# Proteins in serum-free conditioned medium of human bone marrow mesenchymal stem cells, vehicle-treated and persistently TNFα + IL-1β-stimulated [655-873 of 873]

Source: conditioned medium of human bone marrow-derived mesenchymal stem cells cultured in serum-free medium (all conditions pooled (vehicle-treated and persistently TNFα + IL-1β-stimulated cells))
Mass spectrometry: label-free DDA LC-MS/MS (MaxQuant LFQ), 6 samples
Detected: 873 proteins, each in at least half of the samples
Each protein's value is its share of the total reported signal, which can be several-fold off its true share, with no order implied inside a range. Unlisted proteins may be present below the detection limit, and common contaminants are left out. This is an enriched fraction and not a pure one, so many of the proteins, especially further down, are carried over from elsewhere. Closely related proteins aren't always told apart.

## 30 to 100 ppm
Gene	Protein	Usual location
ACAA2	3-ketoacyl-CoA thiolase, mitochondrial	mitochondrion
ADAM15	Disintegrin and metalloproteinase domain-containing protein 15	endomembrane system and cell junction
ANPEP	Aminopeptidase N	cell membrane
AP1M1	AP-1 complex subunit mu-1	Golgi and cytoplasmic vesicle
AP2M1	AP-2 complex subunit mu	cell membrane and membrane
AP3B1	AP-3 complex subunit beta-1	cytoplasmic vesicle and clathrin-coated vesicle membrane
ARPC3	Actin-related protein 2/3 complex subunit 3	cytoplasm and cytoskeleton
ASS1	Argininosuccinate synthase	cytoplasm and cytosol
ATP6AP2	Renin receptor	endoplasmic reticulum and lysosome
ATP6V1G1/ATP6V1G2	V-type proton ATPase subunit G 1	apical cell membrane
ATRN	Attractin	cell membrane and secreted
CACYBP	Calcyclin-binding protein	nucleus and cytoplasm
CAPRIN1	Caprin-1	cytoplasm and cytoplasmic ribonucleoprotein granule
CAST	Calpastatin	
CCBE1	Collagen and calcium-binding EGF domain-containing protein 1	secreted
CCN3	CCN family member 3	secreted and cytoplasm
CD99	CD99 antigen	membrane
CDC42	Cell division control protein 42 homolog	cell membrane and cytoplasm
COL18A1	Collagen alpha-1(XVIII) chain	secreted and extracellular space
COPB1	Coatomer subunit beta	cytoplasm and Golgi
CRIP1	Cysteine-rich protein 1	
CRYZ	Quinone oxidoreductase	cytoplasm
CSRP2	Cysteine and glycine-rich protein 2	nucleus
CTPS1	CTP synthase 1	cytoplasm and cytosol
DBNL	Drebrin-like protein	cytoplasm and cytoskeleton
DENR	Density-regulated protein	cytoplasm
DYNLL1	Dynein light chain 1, cytoplasmic	cytoplasm and cytoskeleton
EFHD2	EF-hand domain-containing protein D2	membrane raft
EIF3I	Eukaryotic translation initiation factor 3 subunit I	cytoplasm
ELOC	Elongin-C	nucleus
ENAH	Protein enabled homolog	cytoplasm and cytoskeleton
ENO2	Gamma-enolase	cytoplasm and cell membrane
EPB41L2	Band 4.1-like protein 2	cytoplasm and cytoskeleton
ERAP1	Endoplasmic reticulum aminopeptidase 1	endoplasmic reticulum
ETF1	Eukaryotic peptide chain release factor subunit 1	cytoplasm
EXT1	Exostosin-1	Golgi and endoplasmic reticulum
FASN	Fatty acid synthase	cytoplasm and melanosome
FKBP3	Peptidyl-prolyl cis-trans isomerase FKBP3	nucleus
FMOD	Fibromodulin	secreted and extracellular space
G3BP1	Ras GTPase-activating protein-binding protein 1	cytoplasm and cytosol
G6PD	Glucose-6-phosphate 1-dehydrogenase	cytoplasm and cytosol
GBP1	Guanylate-binding protein 1	cytoplasmic vesicle membrane and Golgi
GDF15	Growth/differentiation factor 15	secreted
GFRA1	GDNF family receptor alpha-1	cell membrane and Golgi
GMFB	Glia maturation factor beta	
GOT1	Aspartate aminotransferase, cytoplasmic	cytoplasm
HLA-A	HLA class I histocompatibility antigen, A alpha chain	cell membrane and endoplasmic reticulum
HSPH1	Heat shock protein 105 kDa	cytoplasm
IGF2R	Cation-independent mannose-6-phosphate receptor	Golgi and endosome membrane
JPT1	Jupiter microtubule associated homolog 1	nucleus and cytoplasm
KARS1	Lysine--tRNA ligase	cytoplasm and cytosol
KIF5B	Kinesin-1 heavy chain	cytoplasm and cytoskeleton
LAYN	Layilin	membrane
LDLR	Low-density lipoprotein receptor	cell membrane and membrane
LIN7C/LIN7A	Protein lin-7 homolog C	cell membrane and basolateral cell membrane
LRRC15	Leucine-rich repeat-containing protein 15	cell membrane
LYST	Lysosomal-trafficking regulator	cytoplasm
MACF1	Microtubule-actin cross-linking factor 1, isoforms 1/2/3/4/5	cytoplasm and cytoskeleton
MAMDC2	MAM domain-containing protein 2	secreted and extracellular space
MAN1A1	Mannosyl-oligosaccharide 1,2-alpha-mannosidase IA	Golgi
MAP1A	Microtubule-associated protein 1A	cytoplasm and cytoskeleton
MFAP5	Microfibrillar-associated protein 5	secreted and extracellular space
MVP	Major vault protein	cytoplasm and nucleus
MYLK	Myosin light chain kinase, smooth muscle	cytoplasm and cell projection
NARS1	Asparagine--tRNA ligase, cytoplasmic	cytoplasm
PA2G4	Proliferation-associated protein 2G4	cytoplasm and nucleus
PAM	Peptidyl-glycine alpha-amidating monooxygenase	cytoplasmic vesicle and secretory vesicle membrane
PCMT1	Protein-L-isoaspartate(D-aspartate) O-methyltransferase	cytoplasm and cytosol
PDAP1	28 kDa heat- and acid-stable phosphoprotein	
PDCD6IP	Programmed cell death 6-interacting protein	cytoplasm and cytosol
PDGFC	Platelet-derived growth factor C	cytoplasm and cytosol
PDXK	Pyridoxal kinase	cytoplasm and cytosol
PEA15	Astrocytic phosphoprotein PEA-15	cytoplasm
PGM1	Phosphoglucomutase-1	cytoplasm
PRDX4	Peroxiredoxin-4	cytoplasm and endoplasmic reticulum
PRELP	Prolargin	secreted and extracellular space
PSAT1	Phosphoserine aminotransferase	
PSMB1	Proteasome subunit beta type-1	cytoplasm and nucleus
PSMB4	Proteasome subunit beta type-4	cytoplasm and nucleus
PSMB7	Proteasome subunit beta type-7	cytoplasm and nucleus
PSMB8	Proteasome subunit beta type-8	cytoplasm and nucleus
PTGR1	Prostaglandin reductase 1	cytoplasm
PVR	Poliovirus receptor	cell membrane and secreted
QARS1	Glutamine--tRNA ligase	cytoplasm and cytosol
RAB2A	Ras-related protein Rab-2A	endoplasmic reticulum and melanosome
RPS10/RPS10P5	Small ribosomal subunit protein eS10	cytoplasm and nucleus
RPS19	Small ribosomal subunit protein eS19	cytoplasm and nucleus
RPS3A	Small ribosomal subunit protein eS1	cytoplasm and nucleus
SEPTIN7	Septin-7	cytoplasm and chromosome
SERPINB1	Leukocyte elastase inhibitor	secreted and cytoplasm
SIL1	Nucleotide exchange factor SIL1	endoplasmic reticulum
SLC3A2	Amino acid transporter heavy chain SLC3A2	apical cell membrane and cell membrane
SRI	Sorcin	cytoplasm and sarcoplasmic reticulum membrane
SRPX	Sushi repeat-containing protein SRPX	cell surface
TES	Testin	cytoplasm and cell junction
TSN	Translin	cytoplasm and nucleus
TWSG1	Twisted gastrulation protein homolog 1	secreted
UAP1	UDP-N-acetylhexosamine pyrophosphorylase	cytoplasm and cytosol
UBE2V2	Ubiquitin-conjugating enzyme E2 variant 2	
VPS26A	Vacuolar protein sorting-associated protein 26A	cytoplasm and endosome membrane
VPS35	Vacuolar protein sorting-associated protein 35	cytoplasm and membrane
XYLT1	Xylosyltransferase 1	Golgi and secreted
YKT6	Synaptobrevin homolog YKT6	cytoplasm and cytosol

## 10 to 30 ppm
Gene	Protein name	Usual location
ACBD3	Golgi resident protein GCP60	Golgi and mitochondrion
ADAM12	Disintegrin and metalloproteinase domain-containing protein 12	cell membrane and secreted
ALDH9A1	4-trimethylaminobutyraldehyde dehydrogenase	cytoplasm and cytosol
AP1B1	AP-1 complex subunit beta-1	Golgi and cytoplasmic vesicle
ATIC	Bifunctional purine biosynthesis protein ATIC	cytoplasm and cytosol
ATP5PF	ATP synthase peripheral stalk subunit F6, mitochondrial	mitochondrion
ATP6V1A	V-type proton ATPase catalytic subunit A	cytoplasm and cytosol
BAG3	BAG family molecular chaperone regulator 3	nucleus and cytoplasm
BLMH	Bleomycin hydrolase	cytoplasm and cytoplasmic granule
BLVRA	Biliverdin reductase A	cytoplasm and cytosol
CANT1	Soluble calcium-activated nucleotidase 1	endoplasmic reticulum and Golgi
CAPG	Macrophage-capping protein	nucleus and cytoplasm
CASP3	Caspase-3	cytoplasm
CCDC124	Coiled-coil domain-containing protein 124	cytoplasm and cytoskeleton
CCL7	C-C motif chemokine 7	secreted
CCT4	T-complex protein 1 subunit delta	cytoplasm and melanosome
CDK6	Cyclin-dependent kinase 6	cytoplasm and nucleus
CDKN2A	Cyclin-dependent kinase inhibitor 2A	cytoplasm and nucleus
CHID1	Chitinase domain-containing protein 1	secreted and lysosome
CIRBP	Cold-inducible RNA-binding protein	nucleus and nucleoplasm
CPXM2	Inactive carboxypeptidase-like protein X2	secreted
CRLF1	Cytokine receptor-like factor 1	secreted
CRTAP	Cartilage-associated protein	secreted and extracellular space
CTSF	Cathepsin F	lysosome
CXCL3	C-X-C motif chemokine 3	secreted
DCBLD2	Discoidin, CUB and LCCL domain-containing protein 2	membrane
DCTN1	Dynactin subunit 1	cytoplasm and cytoskeleton
DDAH1	N(G),N(G)-dimethylarginine dimethylaminohydrolase 1	
DDB1	DNA damage-binding protein 1	cytoplasm and nucleus
DLG1	Disks large homolog 1	cell membrane and basolateral cell membrane
EEA1	Early endosome antigen 1	cytoplasm and early endosome membrane
EHD1	EH domain-containing protein 1	recycling endosome membrane and early endosome membrane
EIF2A	Eukaryotic translation initiation factor 2A	
EIF2S2	Eukaryotic translation initiation factor 2 subunit 2	cytoplasm and cytosol
EIF3G	Eukaryotic translation initiation factor 3 subunit G	cytoplasm and nucleus
EIF3L	Eukaryotic translation initiation factor 3 subunit L	cytoplasm
ESD	S-formylglutathione hydrolase	cytoplasm and cytoplasmic vesicle
ESYT1	Extended synaptotagmin-1	endoplasmic reticulum and cell membrane
FH	Fumarate hydratase, mitochondrial	mitochondrion and cytoplasm
GALNT6	Polypeptide N-acetylgalactosaminyltransferase 6	Golgi
GCNT1	Beta-1,3-galactosyl-O-glycosyl-glycoprotein beta-1,6-N-acetylglucosaminyltransferase	Golgi
GDF6	Growth/differentiation factor 6	secreted
GLRX3	Glutaredoxin-3	cytoplasm and cytosol
GNAI2	Guanine nucleotide-binding protein G(i) subunit alpha-2	cytoplasm and cytoskeleton
GNG12	Guanine nucleotide-binding protein G(I)/G(S)/G(O) subunit gamma-12	cell membrane
GOT2	Aspartate aminotransferase, mitochondrial	mitochondrion and cell membrane
HAGH	Hydroxyacylglutathione hydrolase, mitochondrial	mitochondrion and cytoplasm
HNRNPAB	Heterogeneous nuclear ribonucleoprotein A/B	nucleus and cytoplasm
IGFBPL1	Insulin-like growth factor-binding protein-like 1	secreted
IMPA1	Inositol monophosphatase 1	cytoplasm
IPO7	Importin-7	cytoplasm and nucleus
ISG15	Ubiquitin-like protein ISG15	cytoplasm and secreted
KRT7	Keratin, type II cytoskeletal 7	cytoplasm
LMCD1	LIM and cysteine-rich domains protein 1	cytoplasm and nucleus
MAN1B1	Endoplasmic reticulum mannosyl-oligosaccharide 1,2-alpha-mannosidase	endoplasmic reticulum
MAN2B2	Epididymis-specific alpha-mannosidase	secreted
MAT2A	S-adenosylmethionine synthase isoform type-2	
NDNF	Protein NDNF	secreted
NEO1	Neogenin	cell membrane
NUDT5	ADP-sugar pyrophosphatase	nucleus
P4HA2	Prolyl 4-hydroxylase subunit alpha-2	endoplasmic reticulum
PAK2	Serine/threonine-protein kinase PAK 2	cytoplasm and nucleus
PFDN6	Prefoldin subunit 6	
PGM2	Phosphopentomutase	cytoplasm and cytosol
PITPNB	Phosphatidylinositol transfer protein beta isoform	Golgi and endoplasmic reticulum
PLXDC2	Plexin domain-containing protein 2	membrane
PLXNB2	Plexin-B2	cell membrane
PPP1R12A	Protein phosphatase 1 regulatory subunit 12A	cytoplasm and cytoskeleton
PPP2R1A	Serine/threonine-protein phosphatase 2A 65 kDa regulatory subunit A alpha isoform	cytoplasm and nucleus
PRKAR1A	cAMP-dependent protein kinase type I-alpha regulatory subunit	cell membrane
PSMD4	26S proteasome non-ATPase regulatory subunit 4	
PTBP1	Polypyrimidine tract-binding protein 1	nucleus
PTPA	Serine/threonine-protein phosphatase 2A activator	cytoplasm and nucleus
RPL4	Large ribosomal subunit protein uL4	cytoplasm
RPS11	Small ribosomal subunit protein uS17	cytoplasm and nucleus
RPS2	Small ribosomal subunit protein uS5	cytoplasm and nucleus
RPS8	Small ribosomal subunit protein eS8	cytoplasm and membrane
SEC24C	Protein transport protein Sec24C	cytoplasmic vesicle and copii-coated vesicle membrane
SEC24D	Protein transport protein Sec24D	cytoplasmic vesicle and copii-coated vesicle membrane
SET/SETSIP	Protein SET	cytoplasm and cytosol
SLIT2	Slit homolog 2 protein	secreted
SPON2	Spondin-2	secreted and extracellular space
SYNCRIP	Heterogeneous nuclear ribonucleoprotein Q	cytoplasm and microsome
TCEAL3/TCEAL6/TCEAL5	Transcription elongation factor A protein-like 3	nucleus
TFRC	Transferrin receptor protein 1	cell membrane and melanosome
TGOLN2	Trans-Golgi network integral membrane protein 2	cell membrane and Golgi
THOP1	Thimet oligopeptidase	cytoplasm
TINAGL1	Tubulointerstitial nephritis antigen-like	secreted
TJP1	Tight junction protein 1	cell membrane and cell junction
TMOD3	Tropomodulin-3	cytoplasm and cytoskeleton
TNKS1BP1	182 kDa tankyrase-1-binding protein	nucleus and cytoplasm
TOM1	Target of Myb1 membrane trafficking protein	cytoplasm and endosome membrane
TUBB6	Tubulin beta-6 chain	cytoplasm and cytoskeleton
TYMP	Thymidine phosphorylase	
UGDH	UDP-glucose 6-dehydrogenase	
USP14	Ubiquitin carboxyl-terminal hydrolase 14	cytoplasm and cell membrane
USP5	Ubiquitin carboxyl-terminal hydrolase 5	cytoplasm and stress granule

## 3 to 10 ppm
Gene	Protein name	Usual location
DDT/DDTL	D-dopachrome decarboxylase	cytoplasm
DLD	Dihydrolipoyl dehydrogenase, mitochondrial	mitochondrion and nucleus
EEF1B2	Elongation factor 1-beta	
EIF4B	Eukaryotic translation initiation factor 4B	
EWSR1	RNA-binding protein EWS	nucleus and cytoplasm
HNRNPC	Heterogeneous nuclear ribonucleoproteins C1/C2	nucleus
LAMA2	Laminin subunit alpha-2	secreted and extracellular space
LYPD6B	Ly6/PLAUR domain-containing protein 6B	cell membrane
MAN2B1	Lysosomal alpha-mannosidase	lysosome
NOTCH2	Neurogenic locus notch homolog protein 2	cell membrane and nucleus
PRNP	Major prion protein	cell membrane and Golgi
RBMX/RBMXL1	RNA-binding motif protein, X chromosome	nucleus
SERPING1	Plasma protease C1 inhibitor	secreted
SUMO2/SUMO3	Small ubiquitin-related modifier 2	nucleus and pml body
TNPO1	Transportin-1	cytoplasm and nucleus
TRIP6	Thyroid receptor-interacting protein 6	cytoplasm and cytoskeleton
UGGT1	UDP-glucose:glycoprotein glucosyltransferase 1	endoplasmic reticulum
UTRN	Utrophin	postsynaptic cell membrane and cytoplasm
YBX3	Y-box-binding protein 3	cytoplasm and nucleus